Mus musculus IQ domain-containing protein F5 (Iqcf5)

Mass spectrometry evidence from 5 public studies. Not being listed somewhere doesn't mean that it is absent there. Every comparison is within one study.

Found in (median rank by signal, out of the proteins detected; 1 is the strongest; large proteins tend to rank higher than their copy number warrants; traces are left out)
- testis — #2200 of 5100 (2 studies, 740 to 3800)
- sperm — #2600 of 4700 (2 studies, 1600 to 3600)

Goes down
- testes of adult mice | Mov10l1 conditional knockout vs littermate control | quantified only in Control (n=5)